26S proteasome non-ATPase regulatory subunit 9 (PSMD9), Bos taurus

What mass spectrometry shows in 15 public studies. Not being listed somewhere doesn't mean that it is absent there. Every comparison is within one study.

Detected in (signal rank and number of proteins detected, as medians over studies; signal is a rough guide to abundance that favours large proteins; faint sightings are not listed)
• testis  #420 of 4400 (1 study)
• soft palate epithelial cells (Bos taurus with Foot-and-mouth disease virus)  #570 of 2400 (1 study)
• blastocyst  #1100 of 2300 (1 study)
• granulosa cells  #1500 of 4100 (1 study)
• rumen epithelium  #1300 of 3000 (1 study)
• myoblasts  #1800 of 4800 (1 study)
• kidney  #1900 of 5200 (1 study)
• MDBK cells  #1500 of 3100 (1 study)
• corpus luteum  #1100 of 1700 (1 study)
• cumulus cells  #1300 of 2100 (1 study)
• MDBK cells (Bos taurus with Caprine alphaherpesvirus 1)  #1600 of 3100 (1 study)
• anterior pituitary  #1700 of 3800 (1 study)
• submandibular gland  #1800 of 3100 (1 study)
• sperm  #1700 of 2500 (1 study)
• arcuate nucleus  #2300 of 4300 (1 study)

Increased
• blastocyst vs 8-12 cell stage, in pools of 4 in vivo-developed embryos from Holstein donor cows: 8.2-fold (n=4)